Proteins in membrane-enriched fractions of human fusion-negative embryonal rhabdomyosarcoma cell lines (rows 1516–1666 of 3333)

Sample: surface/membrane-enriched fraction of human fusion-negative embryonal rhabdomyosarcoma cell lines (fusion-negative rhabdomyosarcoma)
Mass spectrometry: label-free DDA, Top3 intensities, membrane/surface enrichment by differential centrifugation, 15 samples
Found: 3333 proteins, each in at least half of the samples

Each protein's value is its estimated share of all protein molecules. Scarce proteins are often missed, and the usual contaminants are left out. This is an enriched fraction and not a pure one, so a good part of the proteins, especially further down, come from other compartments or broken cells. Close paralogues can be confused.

SYNGR2 (Synaptogyrin-2) [O43760]: 39 ppm, detected in 14 of 15, usual location: cytoplasmic vesicle membrane and cytoplasmic vesicle; SGCD (Delta-sarcoglycan) [Q92629]: 39 ppm, detected in 12 of 15, usual location: cell membrane and sarcolemma; CDC42EP1 (Cdc42 effector protein 1) [Q00587]: 39 ppm, detected in 12 of 15, usual location: endomembrane system and cytoplasm; SIGMAR1 (Sigma non-opioid intracellular receptor 1) [Q99720]: 39 ppm, detected in 10 of 15, usual location: nucleus and cytoplasmic vesicle; PICALM (Phosphatidylinositol-binding clathrin assembly protein) [Q13492]: 39 ppm, detected in 14 of 15, usual location: cell membrane and membrane; LARP4 (La-related protein 4) [Q71RC2]: 39 ppm, detected in 13 of 15, usual location: cytoplasm and stress granule; PTPRA (Receptor-type tyrosine-protein phosphatase alpha) [P18433]: 39 ppm, detected in 14 of 15, usual location: cell membrane and cell junction; SDHA (Succinate dehydrogenase [ubiquinone] flavoprotein subunit, mitochondrial) [P31040]: 39 ppm, detected in 14 of 15, usual location: mitochondrion; GOLGA2 (Golgin subfamily A member 2) [Q08379]: 39 ppm, detected in 11 of 15, usual location: Golgi and endoplasmic reticulum; CNOT9 (CCR4-NOT transcription complex subunit 9) [Q92600]: 39 ppm, detected in 12 of 15, usual location: nucleus and cytoplasm; MTX1 (Metaxin-1) [Q13505]: 39 ppm, usual location: membrane and mitochondrion; IMP3 (U3 small nucleolar ribonucleoprotein protein IMP3) [Q9NV31]: 39 ppm, detected in 12 of 15, usual location: nucleus and nucleolus; DYNC1LI1 (Cytoplasmic dynein 1 light intermediate chain 1) [Q9Y6G9]: 39 ppm, detected in 12 of 15, usual location: cytoplasm and chromosome.
PTDSS2 (Phosphatidylserine synthase 2) [Q9BVG9]: 39 ppm, usual location: endoplasmic reticulum; PUM1 (Pumilio homolog 1) [Q14671]: 39 ppm, usual location: cytoplasm and p-body; PRMT5 (Protein arginine N-methyltransferase 5) [O14744]: 39 ppm, detected in 12 of 15, usual location: cytoplasm and nucleus; COPS7B (COP9 signalosome complex subunit 7b) [Q9H9Q2]: 39 ppm, detected in 11 of 15, usual location: cytoplasm and nucleus; EIF4B (Eukaryotic translation initiation factor 4B) [P23588]: 39 ppm, detected in 8 of 15; CNOT2 (CCR4-NOT transcription complex subunit 2) [Q9NZN8]: 39 ppm, detected in 13 of 15, usual location: cytoplasm and nucleus; GTPBP1 (GTP-binding protein 1) [O00178]: 39 ppm, detected in 12 of 15, usual location: cytoplasm; GATAD2A (Transcriptional repressor p66-alpha) [Q86YP4]: 38 ppm, detected in 12 of 15, usual location: nucleus and chromosome; UNC50 (Protein unc-50 homolog) [Q53HI1]: 38 ppm, usual location: nucleus and Golgi; C11orf98 (Uncharacterized protein C11orf98) [E9PRG8]: 38 ppm, detected in 11 of 15; MRPS14 (Small ribosomal subunit protein uS14m) [O60783]: 38 ppm, usual location: mitochondrion; GNS (N-acetylglucosamine-6-sulfatase) [P15586]: 38 ppm, detected in 14 of 15, usual location: lysosome; STX18 (Syntaxin-18) [Q9P2W9]: 38 ppm, detected in 13 of 15, usual location: endoplasmic reticulum and Golgi.
ACLY (ATP-citrate synthase) [P53396]: 38 ppm, usual location: cytoplasm and cytosol; ENG (Endoglin) [P17813]: 38 ppm, detected in 10 of 15, usual location: cell membrane; ITCH (E3 ubiquitin-protein ligase Itchy homolog) [Q96J02]: 38 ppm, usual location: cell membrane and cytoplasm; WASHC2A (WASH complex subunit 2A) [Q641Q2]: 38 ppm, detected in 13 of 15, usual location: early endosome membrane and cell membrane; GPRC5A (Retinoic acid-induced protein 3) [Q8NFJ5]: 38 ppm, detected in 9 of 15, usual location: cell membrane and cytoplasmic vesicle membrane; RGPD3 (RanBP2-like and GRIP domain-containing protein 3) [A6NKT7]: 38 ppm, detected in 14 of 15; PSME3 (Proteasome activator complex subunit 3) [P61289]: 38 ppm, detected in 14 of 15, usual location: nucleus and cytoplasm; GTF3C3 (General transcription factor 3C polypeptide 3) [Q9Y5Q9]: 38 ppm, detected in 12 of 15, usual location: nucleus; TIMM17B (Mitochondrial import inner membrane translocase subunit Tim17-B) [O60830]: 38 ppm, usual location: mitochondrion; JUP (Junction plakoglobin) [P14923]: 38 ppm, detected in 13 of 15, usual location: cell junction and adherens junction; EPB41L3 (Band 4.1-like protein 3) [Q9Y2J2]: 38 ppm, usual location: cytoplasm and cytoskeleton; RRP1B (Ribosomal RNA processing protein 1 homolog B) [Q14684]: 38 ppm, detected in 11 of 15, usual location: nucleus and nucleolus; TRAPPC3 (Trafficking protein particle complex subunit 3) [O43617]: 38 ppm, detected in 14 of 15, usual location: Golgi and endoplasmic reticulum.
CNN2 (Calponin-2) [Q99439]: 38 ppm; CD2BP2 (CD2 antigen cytoplasmic tail-binding protein 2) [O95400]: 38 ppm, detected in 11 of 15, usual location: cytoplasm and nucleus; RBM8A (RNA-binding protein 8A) [Q9Y5S9]: 38 ppm, detected in 10 of 15, usual location: nucleus and cytoplasm; CYP20A1 (Cytochrome P450 20A1) [Q6UW02]: 37 ppm, detected in 12 of 15, usual location: membrane; EIF4A2 (Eukaryotic initiation factor 4A-II) [Q14240]: 37 ppm, detected in 11 of 15; SYS1 (Protein SYS1 homolog) [Q8N2H4]: 37 ppm, usual location: Golgi; STX3 (Syntaxin-3) [Q13277]: 37 ppm, detected in 8 of 15, usual location: apical cell membrane and nucleus; KATNAL2 (Katanin p60 ATPase-containing subunit A-like 2) [Q8IYT4]: 37 ppm, detected in 13 of 15, usual location: cytoplasm and cytoskeleton; SRP9 (Signal recognition particle 9 kDa protein) [P49458]: 37 ppm, detected in 13 of 15, usual location: cytoplasm; LARS1 (Leucine--tRNA ligase, cytoplasmic) [Q9P2J5]: 37 ppm, detected in 14 of 15, usual location: cytoplasm; BET1L (BET1-like protein) [Q9NYM9]: 37 ppm, detected in 14 of 15, usual location: Golgi; MFGE8 (Lactadherin) [Q08431]: 37 ppm, detected in 12 of 15, usual location: membrane and secreted; RDX (Radixin) [P35241]: 37 ppm, detected in 14 of 15, usual location: cell membrane and cytoplasm.
STARD3 (StAR-related lipid transfer protein 3) [Q14849]: 37 ppm, detected in 10 of 15, usual location: late endosome membrane; CDC40 (Pre-mRNA-processing factor 17) [O60508]: 37 ppm, detected in 11 of 15, usual location: nucleus; TMED5 (Transmembrane emp24 domain-containing protein 5) [Q9Y3A6]: 37 ppm, usual location: endoplasmic reticulum and Golgi; CADM1 (Cell adhesion molecule 1) [Q9BY67]: 37 ppm, detected in 14 of 15, usual location: cell membrane and synapse; KANK2 (KN motif and ankyrin repeat domain-containing protein 2) [Q63ZY3]: 37 ppm, usual location: cytoplasm and mitochondrion; EML4 (Echinoderm microtubule-associated protein-like 4) [Q9HC35]: 37 ppm, detected in 13 of 15, usual location: cytoplasm and cytoskeleton; EXOSC6 (Exosome complex component MTR3) [Q5RKV6]: 36 ppm, detected in 9 of 15, usual location: cytoplasm and nucleus; PSMD2 (26S proteasome non-ATPase regulatory subunit 2) [Q13200]: 36 ppm; NDUFB6 (NADH dehydrogenase [ubiquinone] 1 beta subcomplex subunit 6) [O95139]: 36 ppm, detected in 13 of 15, usual location: mitochondrion; DARS1 (Aspartate--tRNA ligase, cytoplasmic) [P14868]: 36 ppm, detected in 14 of 15, usual location: cytoplasm and cytosol; NECTIN2 (Nectin-2) [Q92692]: 36 ppm, detected in 13 of 15, usual location: cell membrane; TEX264 (Testis-expressed protein 264) [Q9Y6I9]: 36 ppm, usual location: endoplasmic reticulum and cytoplasmic vesicle; PAICS (Bifunctional phosphoribosylaminoimidazole carboxylase/phosphoribosylaminoimidazole succinocarboxamide synthetase) [P22234]: 36 ppm, detected in 11 of 15.
ZNF622 (Cytoplasmic 60S subunit biogenesis factor ZNF622) [Q969S3]: 36 ppm, detected in 11 of 15, usual location: cytoplasm and nucleus; PIH1D1 (PIH1 domain-containing protein 1) [Q9NWS0]: 36 ppm, detected in 10 of 15, usual location: nucleus; SPG21 (Maspardin) [Q9NZD8]: 36 ppm, detected in 13 of 15, usual location: cytoplasm and cytosol; MAK16 (Protein MAK16 homolog) [Q9BXY0]: 36 ppm, detected in 12 of 15, usual location: nucleus and nucleolus; FKBP4 (Peptidyl-prolyl cis-trans isomerase FKBP4) [Q02790]: 36 ppm, detected in 11 of 15, usual location: cytoplasm and cytosol; ATP6V1H (V-type proton ATPase subunit H) [Q9UI12]: 36 ppm, usual location: cytoplasmic vesicle and clathrin-coated vesicle membrane; ARHGDIA (Rho GDP-dissociation inhibitor 1) [P52565]: 36 ppm, detected in 14 of 15, usual location: cytoplasm; NDUFA7 (NADH dehydrogenase [ubiquinone] 1 alpha subcomplex subunit 7) [O95182]: 36 ppm, usual location: mitochondrion; SCO1 (Protein SCO1 homolog, mitochondrial) [O75880]: 36 ppm, detected in 11 of 15, usual location: mitochondrion; ZNRF2 (E3 ubiquitin-protein ligase ZNRF2) [Q8NHG8]: 36 ppm, usual location: endosome membrane and lysosome; EIF4ENIF1 (Eukaryotic translation initiation factor 4E transporter) [Q9NRA8]: 36 ppm, detected in 13 of 15, usual location: cytoplasm and p-body; LRP1 (Prolow-density lipoprotein receptor-related protein 1) [Q07954]: 36 ppm, usual location: cell membrane and membrane; TNFRSF19 (Tumor necrosis factor receptor superfamily member 19) [Q9NS68]: 36 ppm, detected in 9 of 15, usual location: membrane.
LGALS3BP (Galectin-3-binding protein) [Q08380]: 36 ppm, detected in 9 of 15, usual location: secreted and extracellular space; SDAD1 (Protein SDA1 homolog) [Q9NVU7]: 36 ppm, detected in 12 of 15, usual location: nucleus and nucleolus; KPNA6 (Importin subunit alpha-7) [O60684]: 36 ppm, detected in 9 of 15; PAG1 (Phosphoprotein associated with glycosphingolipid-enriched microdomains 1) [Q9NWQ8]: 35 ppm, detected in 11 of 15, usual location: cell membrane; ACBD3 (Golgi resident protein GCP60) [Q9H3P7]: 35 ppm, detected in 12 of 15, usual location: Golgi and mitochondrion; HDGF (Hepatoma-derived growth factor) [P51858]: 35 ppm, detected in 10 of 15, usual location: nucleus and cytoplasm; VPS16 (Vacuolar protein sorting-associated protein 16 homolog) [Q9H269]: 35 ppm, detected in 14 of 15, usual location: late endosome membrane and lysosome; MRPL15 (Large ribosomal subunit protein uL15m) [Q9P015]: 35 ppm, detected in 13 of 15, usual location: mitochondrion; WDFY1 (WD repeat and FYVE domain-containing protein 1) [Q8IWB7]: 35 ppm, detected in 10 of 15, usual location: early endosome; ZYX (Zyxin) [Q15942]: 35 ppm, detected in 13 of 15, usual location: cytoplasm and cytoskeleton; FARP1 (FERM, ARHGEF and pleckstrin domain-containing protein 1) [Q9Y4F1]: 35 ppm, detected in 14 of 15, usual location: cell membrane and synapse; NHP2 (H/ACA ribonucleoprotein complex subunit 2) [Q9NX24]: 35 ppm, detected in 12 of 15, usual location: nucleus and nucleolus; NUP153 (Nuclear pore complex protein Nup153) [P49790]: 35 ppm, detected in 14 of 15, usual location: nucleus and nuclear pore complex.
ABI1 (Abl interactor 1) [Q8IZP0]: 35 ppm, detected in 14 of 15, usual location: cytoplasm and nucleus; MRPL4 (Large ribosomal subunit protein uL4m) [Q9BYD3]: 35 ppm, usual location: mitochondrion; PPP1R12A (Protein phosphatase 1 regulatory subunit 12A) [O14974]: 35 ppm, detected in 13 of 15, usual location: cytoplasm and cytoskeleton; CPSF3 (Cleavage and polyadenylation specificity factor subunit 3) [Q9UKF6]: 35 ppm, detected in 11 of 15, usual location: nucleus; NDUFA10 (NADH dehydrogenase [ubiquinone] 1 alpha subcomplex subunit 10, mitochondrial) [O95299]: 35 ppm, detected in 12 of 15, usual location: mitochondrion; CPSF4 (Cleavage and polyadenylation specificity factor subunit 4) [O95639]: 34 ppm, detected in 9 of 15, usual location: nucleus; ROMO1 (Reactive oxygen species modulator 1) [P60602]: 34 ppm, usual location: mitochondrion; DDX10 (Probable ATP-dependent RNA helicase DDX10) [Q13206]: 34 ppm, detected in 13 of 15, usual location: cytoplasm and nucleus; UBE2G2 (Ubiquitin-conjugating enzyme E2 G2) [P60604]: 34 ppm, detected in 14 of 15, usual location: endoplasmic reticulum and lipid droplet; SNAP29 (Synaptosomal-associated protein 29) [O95721]: 34 ppm, usual location: cytoplasm and Golgi; LCLAT1 (Lysocardiolipin acyltransferase 1) [Q6UWP7]: 34 ppm, usual location: endoplasmic reticulum; SEC16A (Protein transport protein Sec16A) [O15027]: 34 ppm, detected in 11 of 15, usual location: endoplasmic reticulum and Golgi; TRMT61A (tRNA (adenine(58)-N(1))-methyltransferase catalytic subunit TRMT61A) [Q96FX7]: 34 ppm, detected in 11 of 15, usual location: nucleus.
MT-ATP8 (ATP synthase F(0) complex subunit 8) [P03928]: 34 ppm, usual location: mitochondrion; CORO7 (Coronin-7) [P57737]: 34 ppm, detected in 14 of 15, usual location: Golgi and cytoplasmic vesicle; GOLGA3 (Golgin subfamily A member 3) [Q08378]: 34 ppm, detected in 12 of 15, usual location: cytoplasm and Golgi; BTF3L4 (Transcription factor BTF3 homolog 4) [Q96K17]: 34 ppm, detected in 11 of 15; PACSIN2 (Protein kinase C and casein kinase substrate in neurons protein 2) [Q9UNF0]: 34 ppm, detected in 11 of 15, usual location: cytoplasm and cytoskeleton; SF3B5 (Splicing factor 3B subunit 5) [Q9BWJ5]: 34 ppm, detected in 9 of 15, usual location: nucleus; PRRC2C (Protein PRRC2C) [Q9Y520]: 34 ppm, detected in 11 of 15, usual location: cytoplasm and stress granule; TMEM184C (Transmembrane protein 184C) [Q9NVA4]: 34 ppm, detected in 10 of 15, usual location: membrane; KDM3B (Lysine-specific demethylase 3B) [Q7LBC6]: 34 ppm, detected in 12 of 15, usual location: nucleus; GAA (Lysosomal alpha-glucosidase) [P10253]: 34 ppm, detected in 14 of 15, usual location: lysosome; CHPF2 (Chondroitin sulfate glucuronyltransferase) [Q9P2E5]: 34 ppm, detected in 13 of 15, usual location: Golgi; DPYSL2 (Dihydropyrimidinase-related protein 2) [Q16555]: 33 ppm, usual location: cytoplasm and cytosol; GDI2 (Rab GDP dissociation inhibitor beta) [P50395]: 33 ppm, detected in 13 of 15, usual location: cytoplasm and membrane.
LRRC57 (Leucine-rich repeat-containing protein 57) [Q8N9N7]: 33 ppm, detected in 13 of 15, usual location: membrane; ADRM1 (Proteasomal ubiquitin receptor ADRM1) [Q16186]: 33 ppm, usual location: cytoplasm and nucleus; PRKRA (Interferon-inducible double-stranded RNA-dependent protein kinase activator A) [O75569]: 33 ppm, detected in 11 of 15, usual location: cytoplasm and perinuclear region; SIRT2 (NAD-dependent protein deacetylase sirtuin-2) [Q8IXJ6]: 33 ppm, detected in 11 of 15, usual location: nucleus and cytoplasm; EIF2AK2 (Interferon-induced, double-stranded RNA-activated protein kinase) [P19525]: 33 ppm, detected in 12 of 15, usual location: cytoplasm and nucleus; PSMC4 (26S proteasome regulatory subunit 6B) [P43686]: 33 ppm, detected in 13 of 15, usual location: cytoplasm and nucleus; SMCHD1 (Structural maintenance of chromosomes flexible hinge domain-containing protein 1) [A6NHR9]: 33 ppm, detected in 12 of 15, usual location: chromosome; ACTR3 (Actin-related protein 3) [P61158]: 33 ppm, detected in 13 of 15, usual location: cytoplasm and cytoskeleton; DDX56 (Probable ATP-dependent RNA helicase DDX56) [Q9NY93]: 33 ppm, detected in 12 of 15, usual location: nucleus and nucleolus; THEM6 (Protein THEM6) [Q8WUY1]: 33 ppm, usual location: secreted; POLR2C (DNA-directed RNA polymerase II subunit RPB3) [P19387]: 33 ppm, detected in 12 of 15, usual location: nucleus; PDCD10 (Programmed cell death protein 10) [Q9BUL8]: 33 ppm, detected in 9 of 15, usual location: cytoplasm and Golgi; HMGA1 (High mobility group protein HMG-I/HMG-Y) [P17096]: 33 ppm, detected in 12 of 15, usual location: nucleus and chromosome.
SRRM1 (Serine/arginine repetitive matrix protein 1) [Q8IYB3]: 33 ppm, detected in 12 of 15, usual location: nucleus; PPIL1 (Peptidyl-prolyl cis-trans isomerase-like 1) [Q9Y3C6]: 32 ppm, usual location: nucleus; NDUFA6 (NADH dehydrogenase [ubiquinone] 1 alpha subcomplex subunit 6) [P56556]: 32 ppm, usual location: mitochondrion; PIGT (GPI-anchor transamidase component PIGT) [Q969N2]: 32 ppm, detected in 13 of 15, usual location: endoplasmic reticulum; TSG101 (Tumor susceptibility gene 101 protein) [Q99816]: 32 ppm, usual location: cytoplasm and early endosome membrane; CDK9 (Cyclin-dependent kinase 9) [P50750]: 32 ppm, detected in 11 of 15, usual location: nucleus and cytoplasm; NUDT16L1 (Tudor-interacting repair regulator protein) [Q9BRJ7]: 32 ppm, detected in 11 of 15, usual location: nucleus; EIF4E (Eukaryotic translation initiation factor 4E) [P06730]: 32 ppm, detected in 11 of 15, usual location: cytoplasm and p-body; RBM4B (RNA-binding protein 4B) [Q9BQ04]: 32 ppm, detected in 12 of 15, usual location: nucleus and nucleolus; FZD2 (Frizzled-2) [Q14332]: 32 ppm, detected in 13 of 15, usual location: membrane and cell membrane; AAAS (Aladin) [Q9NRG9]: 32 ppm, detected in 12 of 15, usual location: nucleus and nuclear pore complex; H1-0 (Histone H1.0) [P07305]: 32 ppm, detected in 11 of 15, usual location: nucleus and chromosome; PFDN2 (Prefoldin subunit 2) [Q9UHV9]: 32 ppm, detected in 14 of 15, usual location: nucleus and cytoplasm.
C6orf120 (UPF0669 protein C6orf120) [Q7Z4R8]: 32 ppm, usual location: secreted; RP2 (Protein XRP2) [O75695]: 32 ppm, detected in 13 of 15, usual location: cell membrane and cell projection; WDR18 (WD repeat-containing protein 18) [Q9BV38]: 32 ppm, detected in 10 of 15, usual location: nucleus and nucleolus; PRKACA (cAMP-dependent protein kinase catalytic subunit alpha) [P17612]: 32 ppm, detected in 12 of 15, usual location: cytoplasm and cell membrane; BNIP1 (Vesicle transport protein SEC20) [Q12981]: 32 ppm, usual location: endoplasmic reticulum and mitochondrion; NOTCH3 (Neurogenic locus notch homolog protein 3) [Q9UM47]: 32 ppm, detected in 10 of 15, usual location: cell membrane and nucleus; ROBO1 (Roundabout homolog 1) [Q9Y6N7]: 32 ppm, detected in 12 of 15, usual location: cell membrane and cell projection; CHLSN (Protein cholesin) [Q9BRJ6]: 31 ppm, detected in 9 of 15, usual location: secreted.